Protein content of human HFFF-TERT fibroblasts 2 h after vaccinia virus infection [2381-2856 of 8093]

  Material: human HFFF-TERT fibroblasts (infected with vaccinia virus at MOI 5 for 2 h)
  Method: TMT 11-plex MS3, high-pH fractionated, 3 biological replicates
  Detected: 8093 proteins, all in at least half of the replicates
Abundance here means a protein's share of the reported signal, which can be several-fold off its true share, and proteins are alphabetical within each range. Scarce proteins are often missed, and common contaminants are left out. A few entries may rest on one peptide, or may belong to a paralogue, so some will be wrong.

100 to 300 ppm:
AACS; ADAM17; AKR7A2; ALDH1B1; AP3S1; APAF1; ATG7; ATM; BCAS2; BRIX1; CAB39; CC2D1B; CCDC86; CHUK; COG6; COL4A2; CSNK2A2; CYP51A1; DARS2; DDX39A; DDX47; DOCK9; EIF1B; EIF2B3; FAF2; FAHD2B.
FAM3C; FRMD4A; GATAD2A; GBA1; GNPDA1; HLA-C; HMGA2; HMMR; IPO4; KDSR; LNPK; LRCH3; MICAL2; MINK1; MTCL2; MXRA7; NBN; NUTF2; OPG074 from Vaccinia virus; P3H2; PAPOLA; PFDN5; PGM2L1; PLBD2; PPP1CB; PPP1R13L.
PTCD3; RHOB; RRAS2; SETD3; SFXN3; SLC38A10; SNRPB2; SNU13; SORD; STX5; TACC2; TBC1D8B; TIMM10; TRIM56; UFD1; UTP4; VPS35L; WDR46; WDR5; XPO7; ZC2HC1A; ZC3HC1.

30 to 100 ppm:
AASDHPPT; ABHD12; ABI1; ACTL6A; AGRN; AKAP8L; ALDH16A1; ALDOC; ANK1; ANKMY2; ANKRD13A; ANKZF1; AP2S1; APLP2.
APOOL; APRT; ARFGAP1; ARGLU1; ARHGAP12; ARHGEF18; ARID4B; ARL6IP5; ARMC6; ARMCX2; ASAH1; ASAP2; ASMTL; ASPSCR1.
ATAD2; ATAD3A; ATL1; ATP1B1; ATP5IF1; ATP6V1D; AVEN; BAG5; BAG6; BAZ1A; BCL9L; BRAP; C1QBP; C3.
CALCOCO2; CASK; CCPG1; CD2BP2; CD46; CD81; CD99; CDK12; CDK2; CEMIP; CENPV; CEP97; CHAF1B; CHERP.
CHID1; CHLSN; CMAS; CMTR1; CNOT10; CNPY4; COL18A1; COL2A1; COL4A1; COLEC12; COX5B; COX6C; CPSF2; CPT2.
CSTB; CTBP2; CTDP1; CTSC; CUTA; CWC22; CWC27; CWF19L1; CYB5R1; CYC1; CYRIB; DAP3; DAPK3; DCAF6.
DDAH1; DDT; DDX56; DENND3; DFFA; DHCR24; DHRS7; DIMT1; DLGAP4; DNAAF5; DNAJC1; DNAJC21; DPF2; DPP4.
DRAP1; DYNLL2; DYSF; ECM1; EIF6; ELOC; ELP3; EML2; ERAP2; ERCC3; ERI3; ETHE1; EXD2; EXOC8.
EXOSC2; FADS1; FAH; FAM98B; FAU; FDPS; FDXR; FECH; FHL3; FMN2; FMNL1; FMR1; FOXK1; GALE.
GALK1; GATAD2B; GEMIN4; GGH; GLB1; GLMN; GNA13; GNAQ; GNG12; GNL1; GPATCH4; GPSM1; GPX1; GSDME.
GTF3C4; GTPBP1; GYG1; H1-10; H1-4; H2AZ1; HABP4; HDGFL3; HEBP2; HEXA; HIBCH; HMBS; HMGCS1; HMOX2.
HTT; IDH3B; IDI1; IGBP1; IL6ST; INCENP; INTS4; IREB2; IRS1; ITCH; ITPA; ITPR2; JAG1; JPH2.
JPT1; KIDINS220; KIF14; KIF1C; KLC4; KYAT3; L1CAM; LARP4; LEMD2; LPCAT2; LRSAM1; LSM14A; LSM2; LYPLA2.
LZIC; MALT1; MAPK14; MARCKSL1; MARK3; MAT2B; MB21D2; MBD2; MECP2; MEPCE; METTL14; MLH1; MORC2; MPDZ.
MPHOSPH6; MPST; MRPL44; MRPL50; MRPS31; MRPS5; MSRB3; MT-CO2; MTAP; MTMR2; MVD; NAA50; NACC1; NAV3.
NCBP3; NCEH1; NDUFA10; NDUFS2; NDUFV2; NEDD4; NEFH; NFIC; NMT2; NOB1; NOC2L; NPTN; NRBP1; NRP2.
NSRP1; NT5DC1; NTN4; NUDCD3; NUDT21; NUDT9; NUF2; NUP37; NUSAP1; OCIAD1; OGFOD1; OGFR; OSBPL1A; OSBPL2.
PAK1; PAK1IP1; PARD3; PATL1; PCYT1A; PDCD4; PDE4DIP; PDHX; PDPK1; PDPR; PDXK; PELO; PGP; PGRMC2.
PHF5A; PIGS; PIK3R2; PKLR; PKN1; PLCB1; PLPBP; PMPCB; PNKP; POGLUT2; POLR2E; PPAN; PPIL3; PPP1R8.
PPWD1; PQBP1; PRIM1; PRIM2; PRKAG1; PRKAR1B; PRKAR2B; PRPSAP1; PSMB6; PSMD7; PSME3IP1; PTPRM; PUS1; RAB10.
RAB15; RAB21; RAB23; RAB32; RAB3B; RABL6; RAI1; RALGPS2; RB1CC1; RECK; RELCH; RFC2; RFC5; RHOG.
RIC8A; RNF14; RPLP1; RPS27; RRP9; SAMM50; SAR1A; SARM1; SBF1; SCAF1; SCAMP1; SEC61B; SF3B4; SFXN1.
SGCD; SGPL1; SH3GLB1; SHCBP1; SIPA1L3; SLAIN2; SLC12A2; SLC12A6; SLC25A11; SLC25A13; SLC25A22; SLC4A7; SLFN11; SLIT2.
SMARCAD1; SMARCB1; SNRNP40; SNX17; SNX4; SOAT1; SPAG5; SQSTM1; SREK1; SRFBP1; SRSF5; SRSF7; SSR4; STAG1.
STARD13; STK4; STX18; SUGP1; SURF6; TBC1D10B; TBC1D4; TCF20; TEAD3; TERF2IP; TEX10; THY1; TIGAR; TIMM50.
TIPRL; TM9SF4; TMEM109; TMOD2; TNPO2; TNS2; TOM1L2; TPMT; TPST2; TRAF2; TRAFD1; TRIM32; TSC2; TSFM.
TSPO; TTC4; TTLL12; TUBGCP3; TXNRD2; UBA5; UBE2C; UBE2K; UBE3C; UBR2; UBXN1; UIMC1; UPF3B; UQCRFS1.
UROD; USE1; USP11; USP16; USP39; USP53; UTP18; VAC14; VPS33A; VPS36; VPS4A; WDR36; WDR47; WTAP.
XRCC4; YARS2; YES1; YTHDC2; YTHDF2; YY1; ZMYM2; ZNF148; ZNF330; ZNF622.